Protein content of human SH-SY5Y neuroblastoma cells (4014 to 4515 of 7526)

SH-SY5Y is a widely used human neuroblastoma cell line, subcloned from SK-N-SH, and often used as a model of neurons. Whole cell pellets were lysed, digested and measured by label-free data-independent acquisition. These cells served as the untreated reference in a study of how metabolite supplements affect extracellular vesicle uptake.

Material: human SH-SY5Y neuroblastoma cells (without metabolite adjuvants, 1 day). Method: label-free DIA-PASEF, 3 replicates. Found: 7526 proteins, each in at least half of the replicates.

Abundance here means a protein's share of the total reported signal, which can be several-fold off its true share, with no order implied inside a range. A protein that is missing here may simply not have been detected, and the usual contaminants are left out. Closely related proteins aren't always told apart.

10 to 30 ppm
* AARSD1 – Alanyl-tRNA editing protein Aarsd1
* ABCB6 – ATP-binding cassette sub-family B member 6
* ABCD2 – ATP-binding cassette sub-family D member 2
* ABCF3 – ATP-binding cassette sub-family F member 3
* ABR – Active breakpoint cluster region-related protein
* ACAP2 – Arf-GAP with coiled-coil, ANK repeat and PH domain-containing protein 2
* ACBD6 – Acyl-CoA-binding domain-containing protein 6
* ACSF2 – Medium-chain acyl-CoA ligase ACSF2, mitochondrial
* ACSS2 – Acetyl-coenzyme A synthetase, cytoplasmic
* AFG2B – ATPase family gene 2 protein homolog B
* AGA – N(4)-(beta-N-acetylglucosaminyl)-L-asparaginase
* ALG12 – Dol-P-Man:Man(7)GlcNAc(2)-PP-Dol alpha-1,6-mannosyltransferase
* ALG9 – Alpha-1,2-mannosyltransferase ALG9
* ALK – ALK tyrosine kinase receptor
* AMFR – E3 ubiquitin-protein ligase AMFR
* ANAPC5 – Anaphase-promoting complex subunit 5
* ANTXR2 – Anthrax toxin receptor 2
* APAF1 – Apoptotic protease-activating factor 1
* ARAP3 – Arf-GAP with Rho-GAP domain, ANK repeat and PH domain-containing protein 3
* ARFGEF2 – Brefeldin A-inhibited guanine nucleotide-exchange protein 2
* ARHGEF11 – Rho guanine nucleotide exchange factor 11
* ARIH2 – E3 ubiquitin-protein ligase ARIH2
* ARL14EP – ARL14 effector protein
* ARL6 – ADP-ribosylation factor-like protein 6
* ARMCX1 – Armadillo repeat-containing X-linked protein 1
* ASRGL1 – Isoaspartyl peptidase/L-asparaginase
* ATG5 – Autophagy protein 5
* ATG7 – Ubiquitin-like modifier-activating enzyme ATG7
* ATP11B – Phospholipid-transporting ATPase IF
* ATP11C – Phospholipid-transporting ATPase IG
* AURKB – Aurora kinase B
* AVL9 – Late secretory pathway protein AVL9 homolog
* B3GLCT – Beta-1,3-glucosyltransferase
* BAG5 – BAG family molecular chaperone regulator 5
* BEND3 – BEN domain-containing protein 3
* BET1 – BET1 homolog
* BMP2K – BMP-2-inducible protein kinase
* BPGM – Bisphosphoglycerate mutase
* BRD8 – Bromodomain-containing protein 8
* BTAF1 – TATA-binding protein-associated factor 172
* C4B – Complement C4-B
* C5orf22 – UPF0489 protein C5orf22
* CAMK4 – Calcium/calmodulin-dependent protein kinase type IV
* CANT1 – Soluble calcium-activated nucleotidase 1
* CASP7 – Caspase-7
* CBR3 – Carbonyl reductase [NADPH] 3
* CC2D1B – Coiled-coil and C2 domain-containing protein 1B
* CCDC43 – Coiled-coil domain-containing protein 43
* CCDC50 – Coiled-coil domain-containing protein 50
* CCDC59 – Thyroid transcription factor 1-associated protein 26
* CCDC93 – Coiled-coil domain-containing protein 93
* CCDC97 – Coiled-coil domain-containing protein 97
* CCNY – Cyclin-Y
* CCZ1 – Vacuolar fusion protein CCZ1 homolog
* CD9 – CD9 antigen
* CDC42EP4 – Cdc42 effector protein 4
* CDK12 – Cyclin-dependent kinase 12
* CDK7 – Cyclin-dependent kinase 7
* CDYL – Chromodomain Y-like protein
* CEP43 – Centrosomal protein 43
* CHAF1A – Chromatin assembly factor 1 subunit A
* CHCHD6 – MICOS complex subunit MIC25
* CHD7 – Chromodomain-helicase-DNA-binding protein 7
* CHML – Rab proteins geranylgeranyltransferase component A 2
* CHMP4A – Charged multivesicular body protein 4a
* CHPF2 – Chondroitin sulfate glucuronyltransferase
* CHST14 – Carbohydrate sulfotransferase 14
* CIP2A – Protein CIP2A
* CISD3 – CDGSH iron-sulfur domain-containing protein 3, mitochondrial
* CIZ1 – Cip1-interacting zinc finger protein
* CLCN3 – H(+)/Cl(-) exchange transporter 3
* CMC1 – COX assembly mitochondrial protein homolog
* CNOT10 – CCR4-NOT transcription complex subunit 10
* CNOT2 – CCR4-NOT transcription complex subunit 2
* COG1 – Conserved oligomeric Golgi complex subunit 1
* COG5 – Conserved oligomeric Golgi complex subunit 5
* COG7 – Conserved oligomeric Golgi complex subunit 7
* COMMD4 – COMM domain-containing protein 4
* COQ6 – Ubiquinone biosynthesis monooxygenase COQ6, mitochondrial
* COX7A2L – Cytochrome c oxidase subunit 7A2-like, mitochondrial
* CRCP – DNA-directed RNA polymerase III subunit RPC9
* CRELD1 – Protein disulfide isomerase CRELD1
* CRLF3 – Cytokine receptor-like factor 3
* CRYZL1 – Quinone oxidoreductase-like protein 1
* CSNK1G2 – Casein kinase I isoform gamma-2
* CTHRC1 – Collagen triple helix repeat-containing protein 1
* CTIF – CBP80/20-dependent translation initiation factor
* CTSL – Procathepsin L
* CTTNBP2NL – CTTNBP2 N-terminal-like protein
* CUEDC2 – CUE domain-containing protein 2
* CXADR – Coxsackievirus and adenovirus receptor
* DCAF1 – DDB1- and CUL4-associated factor 1
* DCLK2 – Serine/threonine-protein kinase DCLK2
* DDR2 – Discoidin domain-containing receptor 2
* DDX59 – Probable ATP-dependent RNA helicase DDX59
* DENND10P1 – Putative DENN domain-containing protein 10 B
* DENND4C – DENN domain-containing protein 4C
* DERPC – Decreased expression in renal and prostate cancer protein
* DHPS – Deoxyhypusine synthase
* DHRS13 – Dehydrogenase/reductase SDR family member 13
* DHRS7B – Dehydrogenase/reductase SDR family member 7B
* DIAPH2 – Protein diaphanous homolog 2
* DIS3L2 – DIS3-like exonuclease 2
* DLGAP4 – Disks large-associated protein 4
* DMAC2 – Distal membrane-arm assembly complex protein 2
* DNAAF5 – Dynein axonemal assembly factor 5
* DNAJB6 – DnaJ homolog subfamily B member 6
* DOCK4 – Dedicator of cytokinesis protein 4
* DSN1 – Kinetochore-associated protein DSN1 homolog
* DSP – Desmoplakin
* DUSP3 – Dual specificity protein phosphatase 3
* DVL1P1 – Putative segment polarity protein dishevelled homolog DVL1P1
* DVL2 – Segment polarity protein dishevelled homolog DVL-2
* DVL3 – Segment polarity protein dishevelled homolog DVL-3
* ECE1 – Endothelin-converting enzyme 1
* EGLN1 – Egl nine homolog 1
* EIF2B2 – Translation initiation factor eIF2B subunit beta
* ELMO1 – Engulfment and cell motility protein 1
* ELOVL1 – Very long chain fatty acid elongase 1
* ELOVL5 – Very long chain fatty acid elongase 5
* EML3 – Echinoderm microtubule-associated protein-like 3
* ENDOD1 – Endonuclease domain-containing 1 protein
* EP400 – E1A-binding protein p400
* EPHB2 – Ephrin type-B receptor 2
* ETFDH – Electron transfer flavoprotein-ubiquinone oxidoreductase, mitochondrial
* FAM210A – Protein FAM210A
* FAM32A – Protein FAM32A
* FAM76B – Protein FAM76B
* FAM8A1 – Protein FAM8A1
* FARS2 – Phenylalanine--tRNA ligase, mitochondrial
* FGF2 – Fibroblast growth factor 2
* FKBP15 – FK506-binding protein 15
* FSAF1 – 40S small subunit processome assembly factor 1
* FTL – Ferritin light chain
* FUCA2 – Plasma alpha-L-fucosidase
* FUT11 – GDP-fucose protein O-fucosyltransferase 4
* FXN – Frataxin, mitochondrial
* GALC – Galactocerebrosidase
* GALT – Galactose-1-phosphate uridylyltransferase
* GCLC – Glutamate--cysteine ligase catalytic subunit
* GDAP2 – Ganglioside-induced differentiation-associated protein 2
* GEMIN2 – Gem-associated protein 2
* GEMIN6 – Gem-associated protein 6
* GEMIN8 – Gem-associated protein 8
* GGA2 – ADP-ribosylation factor-binding protein GGA2
* GINS3 – DNA replication complex GINS protein PSF3
* GINS4 – DNA replication complex GINS protein SLD5
* GNAZ – Guanine nucleotide-binding protein G(z) subunit alpha
* GNG12 – Guanine nucleotide-binding protein G(I)/G(S)/G(O) subunit gamma-12
* GOLPH3L – Golgi phosphoprotein 3-like
* GPATCH11 – G patch domain-containing protein 11
* GPN3 – GPN-loop GTPase 3
* GPT2 – Alanine aminotransferase 2
* GSE1 – Genetic suppressor element 1
* GSK3A – Glycogen synthase kinase-3 alpha
* GTF2H2C – General transcription factor IIH subunit 2-like protein
* GTF2H4 – General transcription factor IIH subunit 4
* GTPBP8 – GTP-binding protein 8
* HAUS6 – HAUS augmin-like complex subunit 6
* HDAC8 – Histone deacetylase 8
* HDDC2 – 5'-deoxynucleotidase HDDC2
* HDHD2 – Haloacid dehalogenase-like hydrolase domain-containing protein 2
* HEATR5A – HEAT repeat-containing protein 5A
* HEATR6 – HEAT repeat-containing protein 6
* HELZ – Probable helicase with zinc finger domain
* HEMK2 – Methyltransferase HEMK2
* HEXIM2 – Protein HEXIM2
* HGF – Hepatocyte growth factor
* HIRIP3 – HIRA-interacting protein 3
* HMGCS1 – Hydroxymethylglutaryl-CoA synthase, cytoplasmic
* HPCAL4 – Hippocalcin-like protein 4
* HPDL – 4-hydroxyphenylpyruvate dioxygenase-like protein
* HYPK – Huntingtin-interacting protein K
* IBA57 – Iron-sulfur cluster assembly factor IBA57, mitochondrial
* ICA1 – Islet cell autoantigen 1
* IFT122 – Intraflagellar transport protein 122 homolog
* IFT25 – Intraflagellar transport protein 25 homolog
* IGSF3 – Immunoglobulin superfamily member 3
* INF2 – Inverted formin-2
* INPP5K – Inositol polyphosphate 5-phosphatase K
* INTS12 – Integrator complex subunit 12
* INTS13 – Integrator complex subunit 13
* INTS2 – Integrator complex subunit 2
* INTS4 – Integrator complex subunit 4
* INTS5 – Integrator complex subunit 5
* IRF3 – Interferon regulatory factor 3
* ISCA2 – Iron-sulfur cluster assembly 2 homolog, mitochondrial
* ITPK1 – Inositol-tetrakisphosphate 1-kinase
* KDM1B – Lysine-specific histone demethylase 2
* KDM2A – Lysine-specific demethylase 2A
* KIAA1549 – UPF0606 protein KIAA1549
* KIDINS220 – Kinase D-interacting substrate of 220 kDa
* KIF26B – Kinesin-like protein KIF26B
* KIF4B – Chromosome-associated kinesin KIF4B
* KIFC1 – Kinesin-like protein KIFC1
* KLHDC4 – Kelch domain-containing protein 4
* KMT2A – Histone-lysine N-methyltransferase 2A
* LAMP5 – Lysosome-associated membrane glycoprotein 5
* LDB1 – LIM domain-binding protein 1
* LENG8 – Leukocyte receptor cluster member 8
* LNPEP – Leucyl-cystinyl aminopeptidase
* LPIN2 – Phosphatidate phosphatase LPIN2
* LRCH4 – Leucine-rich repeat and calponin homology domain-containing protein 4
* LRRC20 – Leucine-rich repeat-containing protein 20
* LRRC8C – Volume-regulated anion channel subunit LRRC8C
* LTN1 – E3 ubiquitin-protein ligase listerin
* LTV1 – Protein LTV1 homolog
* LUZP1 – Leucine zipper protein 1
* LYRM2 – LYR motif-containing protein 2
* LZTFL1 – Leucine zipper transcription factor-like protein 1
* MAP7 – Ensconsin
* MAPK8 – Mitogen-activated protein kinase 8
* MAPRE2 – Microtubule-associated protein RP/EB family member 2
* MBTD1 – MBT domain-containing protein 1
* MED23 – Mediator of RNA polymerase II transcription subunit 23
* MED25 – Mediator of RNA polymerase II transcription subunit 25
* MED4 – Mediator of RNA polymerase II transcription subunit 4
* METAP2 – Methionine aminopeptidase 2
* MGAT2 – Alpha-1,6-mannosyl-glycoprotein 2-beta-N-acetylglucosaminyltransferase
* MICU1 – Calcium uptake protein 1, mitochondrial
* MICU2 – Calcium uptake protein 2, mitochondrial
* MIDEAS – Mitotic deacetylase-associated SANT domain protein
* MINK1 – Misshapen-like kinase 1
* MIOS – GATOR2 complex protein MIOS
* MIS12 – Protein MIS12 homolog
* MKRN2 – E3 ubiquitin-protein ligase makorin-2
* MMP14 – Matrix metalloproteinase-14
* MOCS3 – Adenylyltransferase and sulfurtransferase MOCS3
* MON2 – Protein MON2 homolog
* MORC2 – ATPase MORC2
* MORC3 – MORC family CW-type zinc finger protein 3
* MOSPD2 – Motile sperm domain-containing protein 2
* MPHOSPH6 – M-phase phosphoprotein 6
* MPP2 – MAGUK p55 subfamily member 2
* MPZL1 – Myelin protein zero-like protein 1
* MRM1 – rRNA methyltransferase 1, mitochondrial
* MRPL30 – Large ribosomal subunit protein uL30m
* MRPL32 – Large ribosomal subunit protein bL32m
* MRPL33 – Large ribosomal subunit protein bL33m
* MSANTD2 – Myb/SANT-like DNA-binding domain-containing protein 2
* MSH3 – DNA mismatch repair protein Msh3
* MSMO1 – Methylsterol monooxygenase 1
* MTCL2 – Microtubule cross-linking factor 2
* MTERF3 – Transcription termination factor 3, mitochondrial
* MYO18A – Unconventional myosin-XVIIIa
* MYO1G – Unconventional myosin-Ig
* MYO5A – Unconventional myosin-Va
* NAA20 – N-alpha-acetyltransferase 20
* NAXD – ATP-dependent (S)-NAD(P)H-hydrate dehydratase
* NCAPG2 – Condensin-2 complex subunit G2
* NCKIPSD – NCK-interacting protein with SH3 domain
* NCOR1 – Nuclear receptor corepressor 1
* NDC80 – Kinetochore protein NDC80 homolog
* NDEL1 – Nuclear distribution protein nudE-like 1
* NDRG2 – Protein NDRG2
* NDUFB1 – NADH dehydrogenase [ubiquinone] 1 beta subcomplex subunit 1
* NEDD1 – Protein NEDD1
* NEU1 – Sialidase-1
* NFIC – Nuclear factor 1 C-type
* NOA1 – Nitric oxide-associated protein 1
* NOL8 – Nucleolar protein 8
* NOM1 – Nucleolar MIF4G domain-containing protein 1
* NRBP1 – Nuclear receptor-binding protein
* NRDE2 – Nuclear exosome regulator NRDE2
* NSL1 – Kinetochore-associated protein NSL1 homolog
* NSMCE2 – E3 SUMO-protein ligase NSE2
* NSMCE3 – Non-structural maintenance of chromosomes element 3 homolog
* NT5C1A – Cytosolic 5'-nucleotidase 1A
* NUDT9 – ADP-ribose pyrophosphatase, mitochondrial
* NUMBL – Numb-like protein
* NUP42 – Nucleoporin NUP42
* NUSAP1 – Nucleolar and spindle-associated protein 1
* OARD1 – ADP-ribose glycohydrolase OARD1
* OAS3 – 2'-5'-oligoadenylate synthase 3
* OPTN – Optineurin
* OTULIN – Ubiquitin thioesterase otulin
* OTULINL – Inactive ubiquitin thioesterase OTULINL
* PACC1 – Proton-activated chloride channel
* PARL – Presenilin-associated rhomboid-like protein, mitochondrial
* PARS2 – Probable proline--tRNA ligase, mitochondrial
* PARVB – Beta-parvin
* PCYT1A – Choline-phosphate cytidylyltransferase A
* PDGFRB – Platelet-derived growth factor receptor beta
* PDK3 – [Pyruvate dehydrogenase (acetyl-transferring)] kinase isozyme 3, mitochondrial
* PEX3 – Peroxisomal biogenesis factor 3
* PGS1 – CDP-diacylglycerol--glycerol-3-phosphate 3-phosphatidyltransferase, mitochondrial
* PHF8 – Histone lysine demethylase PHF8
* PIGX – GPI alpha-1,4-mannosyltransferase I, stabilizing subunit
* PIK3C3 – Phosphatidylinositol 3-kinase catalytic subunit type 3
* PINX1 – PIN2/TERF1-interacting telomerase inhibitor 1
* PIP4P1 – Type 1 phosphatidylinositol 4,5-bisphosphate 4-phosphatase
* PKN1 – Serine/threonine-protein kinase N1
* PNPLA8 – Calcium-independent phospholipase A2-gamma
* POLA2 – DNA polymerase alpha subunit B
* POLR1F – DNA-directed RNA polymerase I subunit RPA43
* POLR1H – DNA-directed RNA polymerase I subunit RPA12
* POLR3A – DNA-directed RNA polymerase III subunit RPC1
* POLR3B – DNA-directed RNA polymerase III subunit RPC2
* POLR3D – DNA-directed RNA polymerase III subunit RPC4
* POM121C – Nuclear envelope pore membrane protein POM 121C
* POMGNT2 – Protein O-linked-mannose beta-1,4-N-acetylglucosaminyltransferase 2
* POU2F1 – POU domain, class 2, transcription factor 1
* PPIL2 – RING-type E3 ubiquitin-protein ligase PPIL2
* PPM1E – Protein phosphatase 1E
* PPP3R1 – Calcineurin subunit B type 1
* PPP4R1 – Serine/threonine-protein phosphatase 4 regulatory subunit 1
* PPP6R1 – Serine/threonine-protein phosphatase 6 regulatory subunit 1
* PPWD1 – Peptidylprolyl isomerase domain and WD repeat-containing protein 1
* PRAME – Melanoma antigen preferentially expressed in tumors
* PRKAB1 – 5'-AMP-activated protein kinase subunit beta-1
* PRKCI – Protein kinase C iota type
* PRMT3 – Protein arginine N-methyltransferase 3
* PRPF39 – Pre-mRNA-processing factor 39
* PRR12 – Proline-rich protein 12
* PRRC2B – Protein PRRC2B
* PSMB8 – Proteasome subunit beta type-8
* PSMG3 – Proteasome assembly chaperone 3
* PTCD1 – Pentatricopeptide repeat-containing protein 1, mitochondrial
* PTDSS1 – Phosphatidylserine synthase 1
* PUDP – Pseudouridine-5'-phosphatase
* PVR – Poliovirus receptor
* PYCR3 – Pyrroline-5-carboxylate reductase 3
* QRSL1 – Glutamyl-tRNA(Gln) amidotransferase subunit A, mitochondrial
* QSOX2 – Sulfhydryl oxidase 2
* QTRT2 – Queuine tRNA-ribosyltransferase accessory subunit 2
* RAB12 – Ras-related protein Rab-12
* RAB22A – Ras-related protein Rab-22A
* RAB29 – Ras-related protein Rab-7L1
* RAB3C – Ras-related protein Rab-3C
* RABL2A – Rab-like protein 2A
* RAD1 – Cell cycle checkpoint protein RAD1
* RAD18 – E3 ubiquitin-protein ligase RAD18
* RAI14 – Ankycorbin
* RALGAPA1 – Ral GTPase-activating protein subunit alpha-1
* RAP1GAP2 – Rap1 GTPase-activating protein 2
* RARS2 – Probable arginine--tRNA ligase, mitochondrial
* RASA1 – Ras GTPase-activating protein 1
* RASA4 – Ras GTPase-activating protein 4
* RBBP6 – E3 ubiquitin-protein ligase RBBP6
* RBM19 – Probable RNA-binding protein 19
* REXO4 – RNA exonuclease 4
* RFX1 – MHC class II regulatory factor RFX1
* RFX5 – DNA-binding protein RFX5
* RIDA – 2-iminobutanoate/2-iminopropanoate deaminase
* RIOX2 – Ribosomal oxygenase 2
* RIPK2 – Receptor-interacting serine/threonine-protein kinase 2
* RNASEH2B – Ribonuclease H2 subunit B
* RNF114 – E3 ubiquitin-protein ligase RNF114
* RNF25 – E3 ubiquitin-protein ligase RNF25
* ROR1 – Inactive tyrosine-protein kinase transmembrane receptor ROR1
* RPAP1 – RNA polymerase II-associated protein 1
* RPH3A – Rabphilin-3A
* RPIA – Ribose-5-phosphate isomerase
* RPP25 – Ribonuclease P protein subunit p25
* RPS6KA2 – Ribosomal protein S6 kinase alpha-2
* RPS6KB1 – Ribosomal protein S6 kinase beta-1
* RSRC2 – Arginine/serine-rich coiled-coil protein 2
* RTL8A – Retrotransposon Gag-like protein 8A
* RTL8C – Retrotransposon Gag-like protein 8C
* RUFY2 – RUN and FYVE domain-containing protein 2
* RWDD1 – RWD domain-containing protein 1
* SACS – Sacsin
* SAMD4B – Protein Smaug homolog 2
* SAMHD1 – Deoxynucleoside triphosphate triphosphohydrolase SAMHD1
* SAP30 – Histone deacetylase complex subunit SAP30
* SARDH – Sarcosine dehydrogenase, mitochondrial
* SBF1 – Myotubularin-related protein 5
* SCAMP2 – Secretory carrier-associated membrane protein 2
* SCARF2 – Scavenger receptor class F member 2
* SCD5 – Stearoyl-CoA desaturase 5
* SCLY – Selenocysteine lyase
* SCRN2 – Secernin-2
* SCRN3 – Secernin-3
* SCYL2 – SCY1-like protein 2
* SDE2 – Splicing regulator SDE2
* SDHC – Succinate dehydrogenase cytochrome b560 subunit, mitochondrial
* SEC24A – Protein transport protein Sec24A
* SELENOT – Thioredoxin reductase-like selenoprotein T
* SEMA4C – Semaphorin-4C
* SEPTIN3 – Neuronal-specific septin-3
* SERPINB1 – Leukocyte elastase inhibitor
* SFSWAP – Splicing factor, suppressor of white-apricot homolog
* SGF29 – SAGA-associated factor 29
* SH3BP4 – SH3 domain-binding protein 4
* SH3RF1 – E3 ubiquitin-protein ligase SH3RF1
* SHPK – Sedoheptulokinase
* SIRT3 – NAD-dependent protein deacetylase sirtuin-3, mitochondrial
* SIRT5 – NAD-dependent protein deacylase sirtuin-5, mitochondrial
* SIX6 – Homeobox protein SIX6
* SLC12A2 – Solute carrier family 12 member 2
* SLC12A9 – Solute carrier family 12 member 9
* SLC25A17 – Peroxisomal membrane protein PMP34
* SLC30A1 – Proton-coupled zinc antiporter SLC30A1
* SLC35F6 – Solute carrier family 35 member F6
* SLC39A10 – Zinc transporter ZIP10
* SLC4A1AP – Kanadaptin
* SMAD1 – Mothers against decapentaplegic homolog 1
* SMAP1 – Stromal membrane-associated protein 1
* SMIM13 – Small integral membrane protein 13
* SNAPIN – SNARE-associated protein Snapin
* SNCA – Alpha-synuclein
* SNUPN – Snurportin-1
* SNX17 – Sorting nexin-17
* SOAT1 – Sterol O-acyltransferase 1
* SORCS1 – VPS10 domain-containing receptor SorCS1
* SPATS2L – SPATS2-like protein
* SPRY4 – Protein sprouty homolog 4
* SRCAP – Helicase SRCAP
* STK26 – Serine/threonine-protein kinase 26
* STK4 – Serine/threonine-protein kinase 4
* STXBP3 – Syntaxin-binding protein 3
* SUPT7L – STAGA complex 65 subunit gamma
* SYNE1 – Nesprin-1
* SYNM – Synemin
* SYVN1 – E3 ubiquitin-protein ligase synoviolin
* TAF2 – Transcription initiation factor TFIID subunit 2
* TAF5 – Transcription initiation factor TFIID subunit 5
* TAF9B – Transcription initiation factor TFIID subunit 9B
* TANK – TRAF family member-associated NF-kappa-B activator
* TAX1BP1 – Tax1-binding protein 1
* TBC1D13 – TBC1 domain family member 13
* TBX3 – T-box transcription factor TBX3
* TDP1 – Tyrosyl-DNA phosphodiesterase 1
* TDP2 – Tyrosyl-DNA phosphodiesterase 2
* TEAD1 – Transcriptional enhancer factor TEF-1
* TH – Tyrosine 3-monooxygenase
* THADA – tRNA (32-2'-O)-methyltransferase regulator THADA
* THAP11 – THAP domain-containing protein 11
* THBS1 – Thrombospondin-1
* THG1L – Probable tRNA(His) guanylyltransferase
* TLE5 – TLE family member 5
* TMA16 – Translation machinery-associated protein 16
* TMEM119 – Transmembrane protein 119
* TMEM147 – BOS complex subunit TMEM147
* TMEM165 – Putative divalent cation/proton antiporter TMEM165
* TMEM177 – Transmembrane protein 177
* TMEM38B – Trimeric intracellular cation channel type B
* TMEM68 – DGAT1/2-independent enzyme synthesizing storage lipids
* TMEM87A – Transmembrane protein 87A
* TMOD2 – Tropomodulin-2
* TOE1 – Target of EGR1 protein 1
* TOM1 – Target of Myb1 membrane trafficking protein
* TOM1L1 – TOM1-like protein 1
* TP53BP2 – Apoptosis-stimulating of p53 protein 2
* TP53RK – EKC/KEOPS complex subunit TP53RK
* TPPP3 – Tubulin polymerization-promoting protein family member 3
* TPRKB – EKC/KEOPS complex subunit TPRKB
* TRAF2 – TNF receptor-associated factor 2
* TRAPPC2L – Trafficking protein particle complex subunit 2-like protein
* TRAPPC4 – Trafficking protein particle complex subunit 4
* TRAPPC5 – Trafficking protein particle complex subunit 5
* TRIM27 – Zinc finger protein RFP
* TRIM3 – Tripartite motif-containing protein 3
* TRIM33 – E3 ubiquitin-protein ligase TRIM33
* TRIM46 – Tripartite motif-containing protein 46
* TRIP4 – Activating signal cointegrator 1
* TRMT1 – tRNA (guanine(26)-N(2))-dimethyltransferase
* TRMU – Mitochondrial tRNA-specific 2-thiouridylase 1
* TTC13 – Tetratricopeptide repeat protein 13
* TTC5 – Tetratricopeptide repeat protein 5
* TTI1 – TELO2-interacting protein 1 homolog
* TXLNG – Gamma-taxilin
* UBAP2 – Ubiquitin-associated protein 2
* UBE2A – Ubiquitin-conjugating enzyme E2 A
* UBR1 – E3 ubiquitin-protein ligase UBR1
* UNC119B – Protein unc-119 homolog B
* UPF2 – Regulator of nonsense transcripts 2
* UPF3B – Regulator of nonsense transcripts 3B
* URI1 – Unconventional prefoldin RPB5 interactor 1
* USP19 – Ubiquitin carboxyl-terminal hydrolase 19
* USP34 – Ubiquitin carboxyl-terminal hydrolase 34
* VPS35L – VPS35 endosomal protein-sorting factor-like
* VPS39 – Vam6/Vps39-like protein
* VPS72 – Vacuolar protein sorting-associated protein 72 homolog
* VPS8 – Vacuolar protein sorting-associated protein 8 homolog
* WAC – WW domain-containing adapter protein with coiled-coil
* WASH3P – Putative WAS protein family homolog 3
* WASHC2A – WASH complex subunit 2A
* WASHC3 – WASH complex subunit 3
* WBP4 – WW domain-binding protein 4
* WDR4 – tRNA (guanine-N(7)-)-methyltransferase non-catalytic subunit WDR4
* WDR44 – WD repeat-containing protein 44
* WDR55 – WD repeat-containing protein 55
* XPO4 – Exportin-4
* XPO6 – Exportin-6
* XRCC4 – DNA repair protein XRCC4
* XRN1 – 5'-3' exoribonuclease 1
* YIF1B – Protein YIF1B
* YRDC – Threonylcarbamoyl-AMP synthase
* YTHDC2 – 3'-5' RNA helicase YTHDC2
* ZC3H11B – Zinc finger CCCH domain-containing protein 11B
* ZFC3H1 – Zinc finger C3H1 domain-containing protein
* ZFYVE1 – Zinc finger FYVE domain-containing protein 1
* ZNF281 – Zinc finger protein 281
* ZNF512B – Zinc finger protein 512B
* ZNF532 – Zinc finger protein 532
* ZNF592 – Zinc finger protein 592
* ZNF609 – Zinc finger protein 609
* ZNF618 – Zinc finger protein 618
* ZNF622 – Cytoplasmic 60S subunit biogenesis factor ZNF622
* ZNF768 – Zinc finger protein 768
* ZNHIT2 – Zinc finger HIT domain-containing protein 2